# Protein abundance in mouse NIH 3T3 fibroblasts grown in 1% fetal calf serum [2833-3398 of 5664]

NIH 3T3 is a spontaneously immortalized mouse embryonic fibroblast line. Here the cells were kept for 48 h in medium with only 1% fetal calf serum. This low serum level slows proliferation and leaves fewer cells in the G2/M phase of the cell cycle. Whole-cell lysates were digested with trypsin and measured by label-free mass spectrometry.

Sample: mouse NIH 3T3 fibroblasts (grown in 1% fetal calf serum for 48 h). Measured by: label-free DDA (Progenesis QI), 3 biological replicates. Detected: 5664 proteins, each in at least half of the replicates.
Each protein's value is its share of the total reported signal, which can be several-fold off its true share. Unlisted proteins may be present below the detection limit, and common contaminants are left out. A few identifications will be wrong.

- Cdc37l1 [Q9CZP7] [15 ppm]
- Aldh1a2 [Q62148] [15 ppm]
- Gcsh [Q91WK5] [15 ppm]
- Cwc27 [Q3TKY6] [15 ppm]
- Arfgef2 [A2A5R2] [15 ppm]
- Mcmbp [Q8R3C0] [15 ppm]
- Lck [P06240] [15 ppm]
- Acyp2 [P56375] [15 ppm]
- Tbcc [Q8VCN9] [15 ppm]
- Stag1 [Q9D3E6] [15 ppm]
- Arhgap5 [P97393] [15 ppm]
- Prps2 [Q9CS42] [15 ppm]
- Srpk2 [O54781] [15 ppm]
- Nae1 [Q8VBW6] [15 ppm]
- Cd63 [P41731] [15 ppm]
- Prkrip1 [Q9CWV6] [15 ppm]
- Tbl3 [Q8C4J7] [15 ppm]
- Col11a1 [Q61245] [15 ppm]
- Ak4 [Q9WUR9] [15 ppm]
- Irs2 [P81122] [15 ppm]
- Trmt112 [Q9DCG9] [15 ppm]
- Nav1 [Q8CH77] [15 ppm]
- Nup88 [Q8CEC0] [15 ppm]
- Atp6v1d [P57746] [15 ppm]
- Vps52 [Q8C754] [15 ppm]
- Kirrel1 [Q80W68] [15 ppm]
- Mvd [Q99JF5] [15 ppm]
- Mrps22 [Q9CXW2] [15 ppm]
- Aldob [Q91Y97] [15 ppm]
- Atp5mf [P56135] [15 ppm]
- Cdk14 [O35495] [15 ppm]
- Micos13 [Q8R404] [15 ppm]
- Ablim1 [Q8K4G5] [15 ppm]
- Tiprl [Q8BH58] [15 ppm]
- Jcad [Q5DTX6] [15 ppm]
- Mbd2 [Q9Z2E1] [15 ppm]
- Lpin1 [Q91ZP3] [15 ppm]
- Zpr1 [Q62384] [15 ppm]
- Kif15 [Q6P9L6] [15 ppm]
- Pnkp [Q9JLV6] [15 ppm]
- Tm9sf4 [Q8BH24] [15 ppm]
- Aldh3a2 [P47740] [15 ppm]
- Otud7a [Q8R554] [15 ppm]
- Ints3 [Q7TPD0] [15 ppm]
- Ndufs1 [Q91VD9] [15 ppm]
- Ndufb11 [O09111] [15 ppm]
- Arpin [Q9D0A3] [15 ppm]
- Qrich1 [Q3UA37] [15 ppm]
- Mtmr1 [Q9Z2C4] [15 ppm]
- Mydgf [Q9CPT4] [15 ppm]
- Slx9 [P58468] [15 ppm]
- Inip [Q3TXT3] [15 ppm]
- Fgfr1 [P16092] [15 ppm]
- Phf21a [Q6ZPK0] [15 ppm]
- Pex5 [O09012] [15 ppm]
- Thyn1 [Q91YJ3] [15 ppm]
- Cdc40 [Q9DC48] [15 ppm]
- Hectd3 [Q3U487] [15 ppm]
- Dynll2 [Q9D0M5] [15 ppm]
- Mrps34 [Q9JIK9] [15 ppm]
- Adprs [Q8CG72] [15 ppm]
- Prkra [Q9WTX2] [15 ppm]
- Usp34 [Q6ZQ93] [15 ppm]
- Med1 [Q925J9] [15 ppm]
- Mcfd2 [Q8K5B2] [15 ppm]
- Pelp1 [Q9DBD5] [15 ppm]
- Magoh [P61327] [15 ppm]
- Ncoa3 [O09000] [15 ppm]
- Ctu2 [Q3U308] [15 ppm]
- Ccdc85c [E9Q6B2] [15 ppm]
- Atp5pb [Q9CQQ7] [15 ppm]
- Raf1 [Q99N57] [15 ppm]
- Telo2 [Q9DC40] [15 ppm]
- Sms [P97355] [15 ppm]
- Tead1 [P30051] [15 ppm]
- Senp3 [Q9EP97] [15 ppm]
- Fads1 [Q920L1] [15 ppm]
- Pdlim2 [Q8R1G6] [15 ppm]
- Exph5 [Q0VAV2] [15 ppm]
- Rhog [P84096] [15 ppm]
- Ppm1a [P49443] [14 ppm]
- Numbl [O08919] [14 ppm]
- Carmil1 [Q6EDY6] [14 ppm]
- Rela [Q04207] [14 ppm]
- Bzw2 [Q91VK1] [14 ppm]
- Kcmf1 [Q80UY2] [14 ppm]
- Cwc22 [Q8C5N3] [14 ppm]
- Smarcd3 [Q6P9Z1] [14 ppm]
- Wdr62 [Q3U3T8] [14 ppm]
- Rab12 [P35283] [14 ppm]
- Eef1akmt4-Ece2 [P0DPD9] [14 ppm]
- Phldb2 [Q8K1N2] [14 ppm]
- Rasa4 [Q6PFQ7] [14 ppm]
- Iba57 [Q8CAK1] [14 ppm]
- Pdia5 [Q921X9] [14 ppm]
- Clk2 [O35491] [14 ppm]
- Ca13 [Q9D6N1] [14 ppm]
- Arhgap28 [Q8BN58] [14 ppm]
- Wdr74 [Q8VCG3] [14 ppm]
- Scd2 [P13011] [14 ppm]
- Lrrc40 [Q9CRC8] [14 ppm]
- Eml6 [Q5SQM0] [14 ppm]
- Pacsin1 [Q61644] [14 ppm]
- Pde12 [Q3TIU4] [14 ppm]
- Tmed4 [Q8R1V4] [14 ppm]
- Drc1 [Q3USS3] [14 ppm]
- Rrp8 [Q9DB85] [14 ppm]
- Dnajc10 [Q9DC23] [14 ppm]
- Gtse1 [Q8R080] [14 ppm]
- Med16 [Q6PGF3] [14 ppm]
- Rabl6 [Q5U3K5] [14 ppm]
- Phactr1 [Q2M3X8] [14 ppm]
- Ap1m1 [P35585] [14 ppm]
- Mrps2 [Q924T2] [14 ppm]
- Atad1 [Q9D5T0] [14 ppm]
- Tcf25 [Q8R3L2] [14 ppm]
- Usp39 [Q3TIX9] [14 ppm]
- Asl [Q91YI0] [14 ppm]
- Prrc1 [Q3UPH1] [14 ppm]
- Fam167b [P17257] [14 ppm]
- Ptbp2 [Q91Z31] [14 ppm]
- Phlpp1 [Q8CHE4] [14 ppm]
- Tpbgl [Q8C013] [14 ppm]
- Farp2 [Q91VS8] [14 ppm]
- Ncoa1 [P70365] [14 ppm]
- Mrgbp [Q9DAT2] [14 ppm]
- Urod [P70697] [14 ppm]
- Hck [P08103] [14 ppm]
- Mapkapk5 [O54992] [14 ppm]
- Fhl2 [O70433] [14 ppm]
- Agps [Q8C0I1] [14 ppm]
- Apobr [Q8VBT6] [14 ppm]
- Tra2a [Q6PFR5] [14 ppm]
- Slc38a10 [Q5I012] [14 ppm]
- Pc [Q05920] [14 ppm]
- Grhpr [Q91Z53] [14 ppm]
- Sorbs1 [Q62417] [14 ppm]
- Chst2 [Q80WV3] [14 ppm]
- Gpt2 [Q8BGT5] [14 ppm]
- Ift140 [E9PY46] [14 ppm]
- Ptgs1 [P22437] [14 ppm]
- Rc3h1 [Q4VGL6] [14 ppm]
- Trir [Q9D735] [14 ppm]
- Ccdc9 [Q8VC31] [14 ppm]
- Tpx2 [A2APB8] [14 ppm]
- Utp14b [Q6EJB6] [14 ppm]
- Bckdk [O55028] [14 ppm]
- Hspa14 [Q99M31] [14 ppm]
- Ado [Q6PDY2] [14 ppm]
- Kif2a [P28740] [14 ppm]
- Mcat [Q8R3F5] [14 ppm]
- Cenpc [P49452] [14 ppm]
- Cks1b [P61025] [14 ppm]
- Ddt [O35215] [14 ppm]
- Trmt5 [Q9D0C4] [14 ppm]
- Dhx30 [Q99PU8] [14 ppm]
- Ddhd2 [Q80Y98] [14 ppm]
- Epdr1 [Q99M71] [14 ppm]
- Pum2 [Q80U58] [14 ppm]
- Ipo4 [Q8VI75] [14 ppm]
- Fbxo3 [Q9DC63] [14 ppm]
- Sycp1 [Q62209] [14 ppm]
- Sdf2l1 [Q9ESP1] [14 ppm]
- Ppic [P30412] [13 ppm]
- Ubn1 [Q4G0F8] [13 ppm]
- Kif1a [P33173] [13 ppm]
- Serf2 [P84102] [13 ppm]
- Tnfrsf10b [Q9QZM4] [13 ppm]
- Vps13a [Q5H8C4] [13 ppm]
- St6galnac1 [Q9QZ39] [13 ppm]
- Mrpl40 [Q9Z2Q5] [13 ppm]
- Cdk5rap2 [Q8K389] [13 ppm]
- Rlim [Q9WTV7] [13 ppm]
- Wdr77 [Q99J09] [13 ppm]
- Sdad1 [Q80UZ2] [13 ppm]
- Cep57l1 [Q8VDS7] [13 ppm]
- Pycr1 [Q922W5] [13 ppm]
- Gatd1 [Q8BFQ8] [13 ppm]
- Agfg2 [Q80WC7] [13 ppm]
- Arsb [P50429] [13 ppm]
- Aaas [P58742] [13 ppm]
- Tasor2 [Q5DTT3] [13 ppm]
- Strip1 [Q8C079] [13 ppm]
- Ptpn12 [P35831] [13 ppm]
- Thap11 [Q9JJD0] [13 ppm]
- Kif1b [Q60575] [13 ppm]
- Mpp7 [Q8BVD5] [13 ppm]
- Tbc1d12 [Q6A039] [13 ppm]
- Igf2 [P09535] [13 ppm]
- Mcrip1 [Q3UGS4] [13 ppm]
- Tprn [A2AI08] [13 ppm]
- Anapc10 [Q8K2H6] [13 ppm]
- Pdgfra [P26618] [13 ppm]
- Nom1 [Q3UFM5] [13 ppm]
- Sra1 [Q80VJ2] [13 ppm]
- Otub1 [Q7TQI3] [13 ppm]
- Snx6 [Q6P8X1] [13 ppm]
- Uchl5 [Q9WUP7] [13 ppm]
- Iws1 [Q8C1D8] [13 ppm]
- Fam3c [Q91VU0] [13 ppm]
- Arhgap12 [Q8C0D4] [13 ppm]
- Usp4 [P35123] [13 ppm]
- Golga2 [Q921M4] [13 ppm]
- Clasp1 [Q80TV8] [13 ppm]
- Wtap [Q9ER69] [13 ppm]
- Ube2j1 [Q9JJZ4] [13 ppm]
- Rsl24d1 [Q99L28] [13 ppm]
- Gadd45gip1 [Q9CR59] [13 ppm]
- Ndufb10 [Q9DCS9] [13 ppm]
- Kif18a [Q91WD7] [13 ppm]
- Ppp5c [Q60676] [13 ppm]
- Poldip2 [Q91VA6] [13 ppm]
- Kif1c [O35071] [13 ppm]
- Vps37d [Q810I0] [13 ppm]
- Cuta [Q9CQ89] [13 ppm]
- Ampd2 [Q9DBT5] [13 ppm]
- Tnrc6b [Q8BKI2] [13 ppm]
- Dcn [P28654] [13 ppm]
- Usp19 [Q3UJD6] [13 ppm]
- Tada3 [Q8R0L9] [13 ppm]
- Tsc22d1 [P62500] [13 ppm]
- Pola1 [P33609] [13 ppm]
- Acot13 [Q9CQR4] [13 ppm]
- Snrpe [P62305] [13 ppm]
- Nle1 [Q8VEJ4] [13 ppm]
- Eef1e1 [Q9D1M4] [13 ppm]
- Psme2 [P97372] [13 ppm]
- Mrps30 [Q9D0G0] [13 ppm]
- Ppp1r12c [Q3UMT1] [13 ppm]
- R3hdm4 [Q4VBF2] [13 ppm]
- Arhgef10 [Q8C033] [13 ppm]
- Ythdc1 [E9Q5K9] [13 ppm]
- Klhl13 [Q80TF4] [13 ppm]
- Ep300 [B2RWS6] [13 ppm]
- Stat1 [P42225] [13 ppm]
- Pacs1 [Q8K212] [13 ppm]
- Cul4a [Q3TCH7] [13 ppm]
- Ppp6r1 [Q7TSI3] [13 ppm]
- Wdr5 [P61965] [13 ppm]
- Poglut3 [G5E897] [13 ppm]
- Kat14 [Q8CID0] [13 ppm]
- Helb [Q6NVF4] [13 ppm]
- Ndrg3 [Q9QYF9] [13 ppm]
- Rpf1 [Q7TND5] [13 ppm]
- Unc45a [Q99KD5] [13 ppm]
- Kank3 [Q9Z1P7] [13 ppm]
- Taok2 [Q6ZQ29] [13 ppm]
- Cep85 [Q8BMK0] [13 ppm]
- Sumf1 [Q8R0F3] [13 ppm]
- Setd1a [E9PYH6] [13 ppm]
- Nup93 [Q8BJ71] [13 ppm]
- Fgd4 [Q91ZT5] [13 ppm]
- Znf148 [Q61624] [13 ppm]
- Cul1 [Q9WTX6] [13 ppm]
- Srgap3 [Q812A2] [12 ppm]
- Rrm2 [P11157] [12 ppm]
- Ptprs [B0V2N1] [12 ppm]
- Bphl [Q8R164] [12 ppm]
- Ufl1 [Q8CCJ3] [12 ppm]
- Prkar2a [P12367] [12 ppm]
- Bloc1s2 [Q9CWG9] [12 ppm]
- Xpo7 [Q9EPK7] [12 ppm]
- Isg20l2 [Q3U1G5] [12 ppm]
- Snap29 [Q9ERB0] [12 ppm]
- Dhodh [O35435] [12 ppm]
- Mrps14 [Q9CR88] [12 ppm]
- Bin2 [D3Z6Q9] [12 ppm]
- Fdx1 [P46656] [12 ppm]
- Nol8 [Q3UHX0] [12 ppm]
- Angptl2 [Q9R045] [12 ppm]
- Slc12a7 [Q9WVL3] [12 ppm]
- Fdxr [Q61578] [12 ppm]
- Prpf38a [Q4FK66] [12 ppm]
- Rbl1 [Q64701] [12 ppm]
- Tinf2 [Q9QXG9] [12 ppm]
- Pcyox1 [Q9CQF9] [12 ppm]
- Gga2 [Q6P5E6] [12 ppm]
- Hpcal1 [P62748] [12 ppm]
- Lsm7 [Q9CQQ8] [12 ppm]
- Utp15 [Q8C7V3] [12 ppm]
- Srbd1 [Q497V5] [12 ppm]
- Fam136a [Q9CR98] [12 ppm]
- Atf1 [P81269] [12 ppm]
- Tbk1 [Q9WUN2] [12 ppm]
- Limd1 [Q9QXD8] [12 ppm]
- Fth1 [P09528] [12 ppm]
- Glrx [Q9QUH0] [12 ppm]
- Fam193a [Q8CGI1] [12 ppm]
- Cip2a [Q8BWY9] [12 ppm]
- Adi1 [Q99JT9] [12 ppm]
- Cdc42bpg [Q80UW5] [12 ppm]
- Mterf3 [Q8R3J4] [12 ppm]
- Cdc42ep2 [Q8JZX9] [12 ppm]
- Prkcb [P68404] [12 ppm]
- Ccdc22 [Q9JIG7] [12 ppm]
- Isoc1 [Q91V64] [12 ppm]
- Znf593 [Q9DB42] [12 ppm]
- Yif1b [Q9CX30] [12 ppm]
- Cope [O89079] [12 ppm]
- Map2k3 [O09110] [12 ppm]
- Preb [Q9WUQ2] [12 ppm]
- Ralb [Q9JIW9] [12 ppm]
- Kif3c [O35066] [12 ppm]
- Gys1 [Q9Z1E4] [12 ppm]
- Epha4 [Q03137] [12 ppm]
- Htt [P42859] [12 ppm]
- Snx5 [Q9D8U8] [12 ppm]
- Prmt1 [Q9JIF0] [12 ppm]
- Tmed2 [Q9R0Q3] [12 ppm]
- Znf516 [Q7TSH3] [12 ppm]
- Pus7l [Q8CE46] [12 ppm]
- Syde1 [Q9DBZ9] [12 ppm]
- Polr2c [P97760] [12 ppm]
- Paf1 [Q8K2T8] [12 ppm]
- Nrxn1 [Q9CS84] [12 ppm]
- Spcs2 [Q9CYN2] [12 ppm]
- Git1 [Q68FF6] [12 ppm]
- Fam111a [Q9D2L9] [12 ppm]
- Sacm1l [Q9EP69] [12 ppm]
- Git2 [Q9JLQ2] [12 ppm]
- Ddr2 [Q62371] [12 ppm]
- Polq [Q8CGS6] [12 ppm]
- Plp2 [Q9R1Q7] [12 ppm]
- H2-K1 [P01901] [12 ppm]
- Fndc3b [Q6NWW9] [12 ppm]
- Txndc15 [Q6P6J9] [12 ppm]
- Micu1 [Q8VCX5] [12 ppm]
- Lyrm4 [Q8K215] [12 ppm]
- Mybpc2 [Q5XKE0] [12 ppm]
- Chp1 [P61022] [12 ppm]
- Slmap [Q3URD3] [12 ppm]
- Lsm12 [Q9D0R8] [12 ppm]
- Irf2bp1 [Q8R3Y8] [12 ppm]
- Lrch1 [P62046] [12 ppm]
- Lsm6 [P62313] [12 ppm]
- Disc1 [Q811T9] [12 ppm]
- Itgav [P43406] [12 ppm]
- Parvb [Q9ES46] [12 ppm]
- Il1rl1 [P14719] [12 ppm]
- Pcdhga4 [Q91XY4] [12 ppm]
- Tma16 [Q9CR02] [12 ppm]
- Usp24 [B1AY13] [12 ppm]
- Gipc1 [Q9Z0G0] [12 ppm]
- Tjap1 [Q9DCD5] [12 ppm]
- Ap3b1 [Q9Z1T1] [12 ppm]
- Cpsf2 [O35218] [12 ppm]
- Espn [Q9ET47] [12 ppm]
- Cpsf1 [Q9EPU4] [12 ppm]
- Synpo2 [Q91YE8] [12 ppm]
- Mettl16 [Q9CQG2] [11 ppm]
- Gcat [O88986] [11 ppm]
- Mad1l1 [Q9WTX8] [11 ppm]
- Morf4l1 [P60762] [11 ppm]
- Psmd5 [Q8BJY1] [11 ppm]
- Ptrh2 [Q8R2Y8] [11 ppm]
- Mrps18b [Q99N84] [11 ppm]
- Aldh4a1 [Q8CHT0] [11 ppm]
- Plvap [Q91VC4] [11 ppm]
- Nmd3 [Q99L48] [11 ppm]
- Ppil2 [Q9D787] [11 ppm]
- Ube2h [P62257] [11 ppm]
- Cebpb [P28033] [11 ppm]
- Elavl2 [Q60899] [11 ppm]
- Drg2 [Q9QXB9] [11 ppm]
- Utp4 [Q8R2N2] [11 ppm]
- Ankle2 [Q6P1H6] [11 ppm]
- Bicd1 [Q8BR07] [11 ppm]
- Magi3 [Q9EQJ9] [11 ppm]
- Llph [Q9D945] [11 ppm]
- Tnpo2 [Q99LG2] [11 ppm]
- Vasn [Q9CZT5] [11 ppm]
- Suds3 [Q8BR65] [11 ppm]
- Mrpl27 [Q99N92] [11 ppm]
- Abcc1 [O35379] [11 ppm]
- Pex39 [Q9D727] [11 ppm]
- Mri1 [Q9CQT1] [11 ppm]
- Usp15 [Q8R5H1] [11 ppm]
- Ddx52 [Q8K301] [11 ppm]
- Kdsr [Q6GV12] [11 ppm]
- Fkbp5 [Q64378] [11 ppm]
- Mtpap [Q9D0D3] [11 ppm]
- Tfe3 [Q64092] [11 ppm]
- Hao2 [Q9NYQ2] [11 ppm]
- Fnbp4 [Q6ZQ03] [11 ppm]
- Ccdc12 [Q8R344] [11 ppm]
- Tusc1 [Q673H1] [11 ppm]
- Rpgrip1l [Q8CG73] [11 ppm]
- Gtf2b [P62915] [11 ppm]
- Gusb [P12265] [11 ppm]
- Nudcd1 [Q6PIP5] [11 ppm]
- Atad5 [Q4QY64] [11 ppm]
- Shcbp1 [Q9Z179] [11 ppm]
- Mrm3 [Q5ND52] [11 ppm]
- Aldh1a3 [Q9JHW9] [11 ppm]
- Tbck [Q8BM85] [11 ppm]
- Timm8b [P62077] [11 ppm]
- Fam107b [Q3TGF2] [11 ppm]
- Mlf2 [Q99KX1] [11 ppm]
- Septin4 [P28661] [11 ppm]
- Dlg4 [Q62108] [11 ppm]
- Rbpms [Q9WVB0] [11 ppm]
- Pwp1 [Q99LL5] [11 ppm]
- Maoa [Q64133] [11 ppm]
- Papola [Q61183] [11 ppm]
- Mark1 [Q8VHJ5] [11 ppm]
- Txn2 [P97493] [11 ppm]
- Blvra [Q9CY64] [11 ppm]
- Gmeb1 [Q9JL60] [11 ppm]
- Ago1 [Q8CJG1] [11 ppm]
- Wdr12 [Q9JJA4] [11 ppm]
- Erlin2 [Q8BFZ9] [11 ppm]
- Samm50 [Q8BGH2] [11 ppm]
- Scaf1 [Q5U4C3] [11 ppm]
- Ppil4 [Q9CXG3] [11 ppm]
- Cybc1 [Q3TYS2] [11 ppm]
- Ppp2r2b [Q6ZWR4] [11 ppm]
- Gnaq [P21279] [11 ppm]
- Ist1 [Q9CX00] [11 ppm]
- Poglut1 [Q8BYB9] [11 ppm]
- Brwd1 [Q921C3] [11 ppm]
- Rapgef2 [Q8CHG7] [11 ppm]
- Top1mt [Q8R4U6] [11 ppm]
- Foxg1 [Q60987] [11 ppm]
- Or10h28 [Q8VBW9] [11 ppm]
- Gps1 [Q99LD4] [11 ppm]
- Txnrd1 [Q9JMH6] [11 ppm]
- Emg1 [O35130] [11 ppm]
- Ptpa [P58389] [11 ppm]
- Wwc2 [Q6NXJ0] [11 ppm]
- Stx4 [P70452] [11 ppm]
- Melk [Q61846] [11 ppm]
- Ndufs7 [Q9DC70] [11 ppm]
- Fbxo38 [Q8BMI0] [11 ppm]
- Cul7 [Q8VE73] [11 ppm]
- Pofut2 [Q8VHI3] [11 ppm]
- Pip5k1a [P70182] [11 ppm]
- Rexo4 [Q6PAQ4] [11 ppm]
- Dscam [Q9ERC8] [11 ppm]
- Vcam1 [P29533] [11 ppm]
- Hap1 [O35668] [11 ppm]
- Nipsnap2 [O55126] [11 ppm]
- Dus2 [Q9D7B1] [11 ppm]
- Svbp [Q99LQ4] [11 ppm]
- Tbc1d4 [Q8BYJ6] [10 ppm]
- Ank2 [Q8C8R3] [10 ppm]
- Gtf3c5 [Q8R2T8] [10 ppm]
- Q8VCE4, Uncharacterized protein C9orf40 homolog [10 ppm]
- Pik3r1 [P26450] [10 ppm]
- Tpp1 [O89023] [10 ppm]
- Ubl4a [P21126] [10 ppm]
- Ptpn2 [Q06180] [10 ppm]
- Stam2 [O88811] [10 ppm]
- Tmem214 [Q8BM55] [10 ppm]
- Mrpl11 [Q9CQF0] [10 ppm]
- Tubg1 [P83887] [10 ppm]
- Pdk3 [Q922H2] [10 ppm]
- Snapin [Q9Z266] [10 ppm]
- Thoc2 [B1AZI6] [10 ppm]
- Ubp1 [Q811S7] [10 ppm]
- Pi4kb [Q8BKC8] [10 ppm]
- Lrrc75a [Q7TSF4] [10 ppm]
- Fn3krp [Q8K274] [10 ppm]
- Cds2 [Q99L43] [10 ppm]
- Nol6 [Q8R5K4] [10 ppm]
- Mtch1 [Q791T5] [10 ppm]
- Nup58 [Q8R332] [10 ppm]
- Smarcad1 [Q04692] [10 ppm]
- Emc8 [O70378] [10 ppm]
- Alms1 [Q8K4E0] [10 ppm]
- Map1lc3b [Q9CQV6] [10 ppm]
- Snap23 [O09044] [10 ppm]
- Mrpl2 [Q9D773] [10 ppm]
- Larp4b [Q6A0A2] [10 ppm]
- Eny2 [Q9JIX0] [10 ppm]
- Decr1 [Q9CQ62] [10 ppm]
- Slc7a1 [Q09143] [10 ppm]
- Eif2ak2 [Q03963] [10 ppm]
- Gfer [P56213] [10 ppm]
- Csf1 [P07141] [10 ppm]
- Trmt10a [Q8C1Z8] [10 ppm]
- Gan [Q8CA72] [10 ppm]
- Rbm19 [Q8R3C6] [10 ppm]
- Phip [Q8VDD9] [10 ppm]
- Cggbp1 [Q8BHG9] [10 ppm]
- Ndufs2 [Q91WD5] [10 ppm]
- Rtf1 [A2AQ19] [10 ppm]
- Fmnl2 [A2APV2] [10 ppm]
- Setd2 [E9Q5F9] [10 ppm]
- Ranbp10 [Q6VN19] [10 ppm]
- Bacc1 [Q9DCT6] [10 ppm]
- Sin3a [Q60520] [10 ppm]
- Map3k2 [Q61083] [10 ppm]
- Dnajb6 [O54946] [10 ppm]
- Clasrp [Q8CFC7] [10 ppm]
- Nup43 [P59235] [10 ppm]
- Psme4 [Q5SSW2] [10 ppm]
- Dr1 [Q91WV0] [10 ppm]
- Ddx28 [Q9CWT6] [10 ppm]
- Rsrc2 [A2RTL5] [10 ppm]
- Pcdh19 [Q80TF3] [10 ppm]
- Ppp6r3 [Q922D4] [10 ppm]
- Ppp2r5c [Q60996] [10 ppm]
- Akr1c13 [Q8VC28] [10 ppm]
- Ecm1 [Q61508] [10 ppm]
- Suz12 [Q80U70] [10 ppm]
- Cep104 [Q80V31] [10 ppm]
- Heatr5b [Q8C547] [10 ppm]
- Prc1 [Q99K43] [10 ppm]
- Cyb5r1 [Q9DB73] [10 ppm]
- Tnip1 [Q9WUU8] [10 ppm]
- Vamp2 [P63044] [10 ppm]
- Adgra2 [Q91ZV8] [10 ppm]
- Capn1 [O35350] [10 ppm]
- Exosc4 [Q921I9] [10 ppm]
- Tlr8 [P58682] [10 ppm]
- Cd19 [P25918] [9.9 ppm]
- Brdt [Q91Y44] [9.9 ppm]
- Mnd1 [Q8K396] [9.9 ppm]
- Fhip2a [Q8CDM8] [9.9 ppm]
- Hand2 [Q61039] [9.9 ppm]
- Rab5a [Q9CQD1] [9.9 ppm]
- Bcar1 [Q61140] [9.9 ppm]
- Nr2c1 [Q505F1] [9.9 ppm]
- Dmxl1 [Q6PNC0] [9.9 ppm]
- Fcf1 [Q9CTH6] [9.9 ppm]
- Cdc42se2 [Q8BGH7] [9.9 ppm]
- Mrps26 [Q80ZS3] [9.9 ppm]
- Mrpl16 [Q99N93] [9.9 ppm]
- Nlrc5 [C3VPR6] [9.9 ppm]
- Ascc1 [Q9D8Z1] [9.9 ppm]
- Pign [Q9R1S3] [9.9 ppm]
- Mxra8 [Q9DBV4] [9.9 ppm]
- Nup155 [Q99P88] [9.9 ppm]
- Cpped1 [Q8BFS6] [9.9 ppm]
- Nkap [Q9D0F4] [9.9 ppm]
- Arf4 [P61750] [9.8 ppm]
- Nfatc2ip [O09130] [9.8 ppm]
- Ctnna3 [Q65CL1] [9.8 ppm]
- Arhgap11a [Q80Y19] [9.8 ppm]
- Tut4 [B2RX14] [9.8 ppm]
- Slain2 [Q8CI08] [9.8 ppm]
- Enpp1 [P06802] [9.8 ppm]
- Nr2f2 [P43135] [9.8 ppm]
- Ric8a [Q3TIR3] [9.8 ppm]
- Dimt1 [Q9D0D4] [9.8 ppm]
- Ctr9 [Q62018] [9.8 ppm]
- Rbpj [P31266] [9.8 ppm]
- Pir [Q9D711] [9.8 ppm]
- Smyd3 [Q9CWR2] [9.8 ppm]
- Ube2z [Q3UE37] [9.8 ppm]
- Dlgap5 [Q8K4R9] [9.8 ppm]
- Klhl9 [Q6ZPT1] [9.8 ppm]
- C4b [P01029] [9.8 ppm]
- Exoc5 [Q3TPX4] [9.8 ppm]
- Sin3b [Q62141] [9.7 ppm]
- Mpdz [Q8VBX6] [9.7 ppm]
- Ugt1a1 [Q63886] [9.7 ppm]
- Mrpl14 [Q9D1I6] [9.7 ppm]
- Hip1r [Q9JKY5] [9.7 ppm]
- Yrdc [Q3U5F4] [9.7 ppm]
- Elp4 [Q9ER73] [9.7 ppm]
- Acrbp [Q3V140] [9.7 ppm]
- Gopc [Q8BH60] [9.7 ppm]
- Rhot1 [Q8BG51] [9.7 ppm]
- Ube2d2 [P62838] [9.7 ppm]
- Smap2 [Q7TN29] [9.7 ppm]